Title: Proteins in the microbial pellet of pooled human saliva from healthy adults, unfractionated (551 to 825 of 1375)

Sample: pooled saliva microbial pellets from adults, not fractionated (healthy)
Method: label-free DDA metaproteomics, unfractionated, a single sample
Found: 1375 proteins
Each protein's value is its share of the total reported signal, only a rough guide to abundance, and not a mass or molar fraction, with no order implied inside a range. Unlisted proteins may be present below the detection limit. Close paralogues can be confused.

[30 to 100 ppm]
ATP-citrate synthase (ACLY); AMP deaminase 3 (AMPD3); Apolipoprotein E (APOE); Renin receptor (ATP6AP2); Bridging integrator 2 (BIN2); Complement component C9 (C9); Caspase-1 (CASP1); Properdin (CFP); Ceruloplasmin (CP).
Cathepsin B (CTSB); Cathepsin D (CTSD); Dynactin subunit 2 (DCTN2); Destrin (DSTN); fMet-Leu-Phe receptor (FPR1); Glutaredoxin-1 (GLRX); Histone H1.10 (H1-10); Kallikrein-1 (KLK1); Myosin light chain 3 (MYL3).
Protein Niban 1 (NIBAN1); Vesicle-fusing ATPase (NSF); Nucleobindin-1 (NUCB1); Prohibitin-2 (PHB2); Plakophilin-1 (PKP1); Perilipin-3 (PLIN3); Serine protease 57 (PRSS57); Aminopeptidase B (RNPEP); hypothetical protein (SEQF1018_01748).
NAD-specific glutamate dehydrogenase (SEQF1033_01387); 50S ribosomal protein L7/L12 (SEQF1039_00794); 50S ribosomal protein L4 (SEQF1059_00198); 50S ribosomal protein L20 (SEQF1059_00891); 30S ribosomal protein S7 (SEQF1063_00030); Outer membrane protein 40 (SEQF1064_00629); Aldehyde-alcohol dehydrogenase (SEQF1067_00247); Trigger factor (SEQF1067_01812); 50S ribosomal protein L4 (SEQF1067_01983).
Tyrosine phenol-lyase (SEQF1075_00225); 30S ribosomal protein S4 (SEQF1100_01955); Triosephosphate isomerase (SEQF1142_00490); Chaperone protein DnaK (SEQF1142_01182); 50S ribosomal protein L1 (SEQF1165_00075); 50S ribosomal protein L4 (SEQF1165_00869); 30S ribosomal protein S5 (SEQF1165_00885); 30S ribosomal protein S1 (SEQF1165_01321); Catabolic NAD-specific glutamate dehydrogenase RocG (SEQF1195_00202).
Putative aldehyde dehydrogenase AldA (SEQF1195_00602); DNA-directed RNA polymerase subunit beta (SEQF1195_00958); Elongation factor G (SEQF1195_00964); ATP synthase subunit beta (SEQF1221_01934); 50S ribosomal protein L10 (SEQF1366_00524); Glucose-1-phosphate adenylyltransferase (SEQF1366_01489); 50S ribosomal protein L6 (SEQF1366_01978); 50S ribosomal protein L2 (SEQF1388_00316); 6-phosphogluconate dehydrogenase, NADP(+)-dependent, decarboxylating (SEQF1388_00689).
D-allose-binding periplasmic protein (SEQF1388_01113); Toxin A (SEQF1478_01396); Methylmalonyl-CoA carboxyltransferase 5S subunit (SEQF1496_00412); 30S ribosomal protein S8 (SEQF1498_02218); Methylmalonyl-CoA mutase (SEQF1598_00274); Fumarate hydratase class II (SEQF1598_00323); hypothetical protein (SEQF1598_00539); 60 kDa chaperonin (SEQF1598_01112); Pyruvate kinase (SEQF1598_01268).
S-layer protein SlpA (SEQF1598_01753); S-adenosylmethionine synthase (SEQF1598_01786); Elongation factor Tu (SEQF1598_01921); Fructose-bisphosphate aldolase (SEQF1598_02236); Glycine reductase complex component B subunits alpha and beta (SEQF1607_00413); 30S ribosomal protein S13 (SEQF1607_00588); N-acetylornithine carbamoyltransferase (SEQF1607_00686); V-type sodium ATPase catalytic subunit A (SEQF1611_00487); 30S ribosomal protein S1 (SEQF1616_01132).
30S ribosomal protein S16 (SEQF1647_00438); Beta-ketoacyl-[acyl-carrier-protein] synthase FabY (SEQF1647_00481); ATP synthase subunit beta (SEQF1647_00526); ATP-dependent Clp protease ATP-binding subunit ClpC1 (SEQF1647_01100); hypothetical protein (SEQF1648_02262); Glycine--tRNA ligase (SEQF1657_01604); 50S ribosomal protein L4 (SEQF1657_02053); 60 kDa chaperonin 1 (SEQF1657_02116); Major outer membrane protein P.IB (SEQF1659_01838).
Ribosome-recycling factor (SEQF1667_01472); Outer membrane protein 41 (SEQF1671_02024); 30S ribosomal protein S13 (SEQF1671_02057); S-layer protein SlpA (SEQF1674_00220); Glyceraldehyde-3-phosphate dehydrogenase 1 (SEQF1678_01038); Glyceraldehyde-3-phosphate dehydrogenase A (SEQF1685_01780); Phosphoenolpyruvate carboxykinase (ATP) (SEQF1690_00142); Enolase (SEQF1704_01196); 50S ribosomal protein L19 (SEQF1723_00499).
ATP-dependent RNA helicase DeaD (SEQF1724_00362); Sorbitol dehydrogenase (SEQF1724_00945); 50S ribosomal protein L17 (SEQF1790_01101); 6-phosphogluconate dehydrogenase, decarboxylating (SEQF1860_02075); Acyl-CoA dehydrogenase, short-chain specific (SEQF1879_01635); 30S ribosomal protein S1 (SEQF1887_00943); Propionyl-CoA carboxylase beta chain (SEQF1899_00748); Iron uptake protein A1 (SEQF1914_00329); GTP-sensing transcriptional pleiotropic repressor CodY (SEQF1914_01080).
Pyruvate kinase (SEQF1914_01344); Enolase (SEQF1932_01837); 30S ribosomal protein S12 (SEQF1935_00075); Flagellar filament 33 kDa core protein (SEQF1940_01241); 30S ribosomal protein S18 1 (SEQF1948_00367); Alkyl hydroperoxide reductase subunit C (SEQF1958_01136); Outer membrane protein Omp38 (SEQF1967_01373); 30S ribosomal protein S10 (SEQF1967_01867); Alkyl hydroperoxide reductase subunit C (SEQF1967_01928).
Elongation factor Tu (SEQF1967_02596); RNA-binding protein Hfq (SEQF1969_00265); Hemagglutinin A (SEQF1975_00052); 10 kDa chaperonin (SEQF1979_02858); 50S ribosomal protein L15 (SEQF1986_02277); Succinate--CoA ligase (SEQF1989_00409); DNA protection during starvation protein (SEQF1989_01504); NAD-specific glutamate dehydrogenase (SEQF1989_01659); Fructose-bisphosphate aldolase (SEQF1989_01703).
hypothetical protein (SEQF1989_01769); Formate acetyltransferase (SEQF1989_01938); 30S ribosomal protein S20 (SEQF1996_00705); Elongation factor Ts (SEQF2003_00049); 5-methyltetrahydropteroyltriglutamate--homocysteine methyltransferase (SEQF2004_01133); 30S ribosomal protein S15 (SEQF2004_01703); Ketol-acid reductoisomerase (NADP(+)) (SEQF2020_00023); 30S Ribosomal protein S1 (SEQF2020_01567); Arginine deiminase (SEQF2020_01824).
DNA-binding protein HB1 (SEQF2031_00123); Phosphoglucomutase (SEQF2031_01304); PPi-type phosphoenolpyruvate carboxykinase (SEQF2031_01418); 30S ribosomal protein S9 (SEQF2031_01630); 5-methyltetrahydropteroyltriglutamate--homocysteine methyltransferase (SEQF2142_00017); Pyruvate dehydrogenase E1 component (SEQF2142_00734); Adhesin Ata autotransporter (SEQF2142_01577); 30S ribosomal protein S18 1 (SEQF2197_00006); Succinate--CoA ligase (SEQF2197_00289).
50S ribosomal protein L11 (SEQF2197_00432); 50S ribosomal protein L4 (SEQF2197_00471); 50S ribosomal protein L22 (SEQF2197_00475); 50S ribosomal protein L29 (SEQF2197_00478); 50S ribosomal protein L6 (SEQF2197_00486); 30S ribosomal protein S9 (SEQF2197_00503); ATP synthase subunit beta (SEQF2197_01222); Cell division protein FtsZ (SEQF2197_01269); 30S ribosomal protein S2 (SEQF2197_01544).
50S ribosomal protein L1 (SEQF2212_00260); putative NADH oxidase (SEQF2212_00701); 50S ribosomal protein L24 (SEQF2214_01650); Trehalose import ATP-binding protein SugC (SEQF2219_01887); 8-methylmenaquinol:fumarate reductase flavoprotein subunit (SEQF2243_00502); hypothetical protein (SEQF2243_01168); Elongation factor Tu (SEQF2298_01570); ATP synthase subunit alpha (SEQF2331_00657); ATP-dependent 6-phosphofructokinase (SEQF2343_01132).
30S ribosomal protein S9 (SEQF2344_00492); hypothetical protein (SEQF2357_01676); Pyruvate kinase (SEQF2398_01661); Major outer membrane protein (SEQF2416_00368); Glycerol kinase (SEQF2430_00247); hypothetical protein (SEQF2430_00393); FeS cluster assembly protein SufB (SEQF2430_00437); 50S ribosomal protein L3 (SEQF2430_00471); Adenylate kinase (SEQF2430_00492).
putative ABC transporter ATP-binding protein (SEQF2430_00577); Pyruvate kinase (SEQF2430_00649); Glutamine synthetase 1 (SEQF2430_00667); hypothetical protein (SEQF2430_00693); 50S ribosomal protein L9 (SEQF2430_00841); hypothetical protein (SEQF2430_00864); Intracellular serine protease (SEQF2430_00952); DNA-directed RNA polymerase subunit beta (SEQF2430_01115); Pyruvate dehydrogenase E1 component (SEQF2430_01181).
Aspartate ammonia-lyase (SEQF2430_01183); L-fucose isomerase (SEQF2430_01851); Threonine--tRNA ligase (SEQF2430_02061); 60 kDa chaperonin (SEQF2443_00377); Outer membrane porin F (SEQF2444_00291); Pyruvate kinase (SEQF2450_00020); hypothetical protein (SEQF2450_00267); Malate dehydrogenase (SEQF2450_00807); 30S ribosomal protein S6 (SEQF2450_01405).
Pyruvate, phosphate dikinase (SEQF2450_01418); Elongation factor G (SEQF2450_01445); Elongation factor Tu (SEQF2453_01741); Ketol-acid reductoisomerase (NADP(+)) (SEQF2487_07269); hypothetical protein (SEQF2501_01740); Serine-rich adhesin for platelets (SEQF2520_00357); 30S ribosomal protein S2 (SEQF2574_01888); Outer membrane protein P6 (SEQF2580_01233); 8-methylmenaquinol:fumarate reductase iron-sulfur subunit (SEQF2633_01343).
Pyrophosphate--fructose 6-phosphate 1-phosphotransferase (SEQF2705_00094); 60 kDa chaperonin (SEQF2709_05116); 50S ribosomal protein L1 (SEQF2716_00107); 60 kDa chaperonin (SEQF2716_03114); 60 kDa chaperonin (SEQF2720_02799); Fructose-bisphosphate aldolase (SEQF2732_00433); Inosine-5-monophosphate dehydrogenase (SEQF2739_00133); Formate acetyltransferase 1 (SEQF2739_00865); hypothetical protein (SEQF2742_00176).
Elongation factor G (SEQF2752_00484); S-layer protein SlpA (SEQF2752_00717); hypothetical protein (SEQF2752_01224); Aldehyde dehydrogenase (SEQF2762_00014); 50S ribosomal protein L5 (SEQF2777_00849); Phosphoglycerate kinase (SEQF2791_01857); DNA-directed RNA polymerase subunit beta (SEQF2794_00213); Elongation factor Tu (SEQF2804_00214); Flagellar filament 31 kDa core protein (SEQF2805_01151).
hypothetical protein (SEQF2811_00674); Putative aldehyde dehydrogenase AldA (SEQF2811_01555); D-galactose-binding periplasmic protein (SEQF2813_01035); Adenosylhomocysteinase (SEQF2848_00122); 60 kDa chaperonin 2 (SEQF2856_01526); Nucleoside diphosphate kinase (SEQF2856_02231); C-phycocyanin beta chain (SEQF2856_05660); hypothetical protein (SEQF2876_00759); Major exported protein (SEQF2876_01017).
Bacterioferritin (SEQF2876_01174); 30S ribosomal protein S19 (SEQF2899_01059); putative manganese-dependent inorganic pyrophosphatase (SEQF2905_00030); Trigger factor (SEQF2913_00158); Elongation factor Tu (SEQF2917_00132); Glyceraldehyde-3-phosphate dehydrogenase (SEQF2917_00161); Pyruvate, phosphate dikinase (SEQF2917_02451); Flagellar filament 31 kDa core protein (SEQF2919_02017); Methylmalonyl-CoA mutase large subunit (SEQF2919_02072).
Outer membrane protein P5 (SEQF3011_01221); Putative endo-beta-N-acetylglucosaminidase (SEQF3057_01600); Rubrerythrin (SEQF3060_00206); 34 kDa membrane antigen (SEQF3060_00331); hypothetical protein (SEQF3060_00894); hypothetical protein (SEQF3060_00977); L-lactate dehydrogenase (SEQF3060_00985); Chemotaxis protein CheA (SEQF3060_01723); 60 kDa chaperonin (SEQF3060_01767).
Pyrophosphate--fructose 6-phosphate 1-phosphotransferase (SEQF3063_00876); Outer membrane protein 41 (SEQF3063_02630); 30S ribosomal protein S7 (SEQF3072_01306); Enolase (SEQF3083_01812); 60 kDa chaperonin 5 (SEQF3089_02099); Outer membrane protein 41 (SEQF3090_02457); hypothetical protein (SEQF3096_00097); Bifunctional purine biosynthesis protein PurH (SEQF3096_00473); FeS cluster assembly protein SufD (SEQF3096_00974).
DNA-directed RNA polymerase subunit alpha (SEQF3096_01705); 50S ribosomal protein L23 (SEQF3096_01730); Phosphoglucomutase (SEQF3096_01923); Serpin B10 (SERPINB10); Serpin B6 (SERPINB6); Cornifin-B (SPRR1B); Tetraspanin-14 (TSPAN14); Tubulin beta-3 chain (TUBB3).

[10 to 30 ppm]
Coronin-1C (CORO1C); Nucleolin (NCL); Murein hydrolase activator NlpD (SEQF1165_00738); Argininosuccinate synthase (SEQF1388_01538); Propionyl-CoA carboxylase beta chain (SEQF1616_01862); Aminopeptidase N (SEQF1647_00265); Fumarate reductase flavoprotein subunit (SEQF1852_01591); putative ATP-dependent Clp protease ATP-binding subunit (SEQF1889_01597); Major outer membrane protein P.IB (SEQF1969_00127); 30S ribosomal protein S10 (SEQF1985_00246); Phosphoenolpyruvate synthase regulatory protein (SEQF2058_00455); putative lipoprotein YiaD (SEQF2142_00978); hypothetical protein (SEQF2344_00045); Universal stress protein/MSMEI_3859 (SEQF2430_00231); 50S ribosomal protein L23 (SEQF2450_01451); Pyruvate, phosphate dikinase (SEQF2777_00882); Adhesin YadA (SEQF2876_02325); ATP synthase subunit alpha (SEQF2880_01556); ATP synthase subunit beta (SEQF2908_00533); Alkyl hydroperoxide reductase subunit C (SEQF2917_01630); 50S ribosomal protein L7/L12 (SEQF3057_01694).
Alkyl hydroperoxide reductase subunit C (SEQF3090_00945); 50S ribosomal protein L7/L12 (SEQF3099_00360); Syntaxin-11 (STX11).